Title: ZNF888 (Zinc finger protein 888) in Homo sapiens

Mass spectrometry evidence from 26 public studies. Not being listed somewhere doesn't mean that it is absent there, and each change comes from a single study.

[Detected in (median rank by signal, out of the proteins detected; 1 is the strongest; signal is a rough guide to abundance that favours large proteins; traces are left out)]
- prostate cancer cells  no. 2700 of 9600 (1 study)
- Flp-In T-REx 293 cells  no. 3100 of 8300 (1 study)
- RCC4 cells  no. 2900 of 6300 (1 study)
- gastric cancer cell lines  no. 3400 of 7500 (1 study)
- OV231 cells  no. 3700 of 7200 (1 study)
- KM12 cells  no. 3600 of 6700 (1 study)
- SEM cells  no. 4200 of 8100 (1 study)
- OVCAR-3 cells  no. 4100 of 7300 (1 study)
- T-REx-293 cells  no. 4700 of 8900 (1 study)
- HEK293 cells  no. 4600 of 8100 (3 studies, 4600 to 5900)
- KYSE-270 cells  no. 4800 of 8300 (1 study)
- OV81.2 cells  no. 4700 of 7200 (1 study)
- T-ALL cells  no. 5000 of 7500 (1 study)
- fibroblasts  no. 5300 of 7600 (1 study)
- SU.86.86 cells  no. 5500 of 7900 (1 study)
- COR-L24 cells  no. 5900 of 8500 (1 study)
- D283 Med cells  no. 6300 of 9600 (1 study)

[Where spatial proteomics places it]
- nucleus  NCI-H1975 cells

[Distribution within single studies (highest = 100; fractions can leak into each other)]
- HCC1937 cells 100, SUM185PE cells 88, MDA-MB-468 cells 61, HCC2157 cells 52, down to HCC1599 cells 42

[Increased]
- Torin plus ATR inhibitor vs Torin alone, in cultured human cells (FamC set): 1.4x (n=4)
- PRMT6 knockout vs none, both in JMJD5 knockout cells, in human HepG2 cells: 1.7x (n=3)
- day 17 of differentiation vs day 0, in human induced pluripotent stem cells differentiated into keratinocytes in culture: 1.8x (n=5)

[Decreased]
- orthochromatic stage vs polychromatophilic stage, in FACS-sorted erythroid cells from in vitro differentiation of human CD34+ hematopoietic stem and progenitor cells: 3.7x (n=4)
- Ngn2-induced neurons (18 days) vs hiPSCs, in human hiPSC-derived Ngn2-induced neurons vs human hiPSCs: 2.4x (n=2)
- day 3 of neuronal differentiation vs undifferentiated iPSCs, in human KOLF2.1J iPSCs differentiated into neurons in culture: 360x (n=5)
- imatinib-resistant ImR vs parental K562, both drug-free, in human K562 chronic myeloid leukemia cells and their imatinib-resistant derivative ImR: 1.4x (n=4)
- compound T (48 h) vs DMSO, in human NCI-H660 cells: 1.7x (n=3)
- 10-fold excess cysteine vs complete medium (24 h), in human SKBR3 cells: 1.8x (n=3)

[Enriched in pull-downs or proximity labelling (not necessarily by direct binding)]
- His6-Max pull-down vs His6-GFP control pull-down, in His6-tagged bait pull-downs on m-IMAC columns from human MCF-7 cell lysate: 3x (n=3, technical repeats)